MORF3 Multiple organellar RNA editing factor 3, mitochondrial in Arabidopsis thaliana

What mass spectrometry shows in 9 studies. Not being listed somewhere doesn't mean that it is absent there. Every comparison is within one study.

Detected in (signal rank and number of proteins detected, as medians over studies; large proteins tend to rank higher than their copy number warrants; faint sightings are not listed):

- mature pollen	no. 1800 of 3700 (1 study)
- cultured cells	no. 2700 of 5100 (2 studies, 2200 to 3200)
- cell suspension culture	no. 2800 of 4800 (1 study)
- seedling	no. 3800 of 6100 (1 study)
- whole plant	no. 7000 of 10000 (1 study)

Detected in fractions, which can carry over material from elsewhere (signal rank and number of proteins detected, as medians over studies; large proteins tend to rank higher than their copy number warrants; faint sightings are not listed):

- cell suspension culture, soluble fraction	no. 1300 of 6000 (1 study)

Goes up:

- seeds of Arabidopsis thaliana accession Col-0 | imbibed (48 h) vs after-ripened seeds, monosomal fraction | 6.6-fold (n=3)

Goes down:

- Arabidopsis thaliana plants | nitrogen starvation vs control with nitrogen, in atg5 knockout | quantified only in atg5 control (n=4)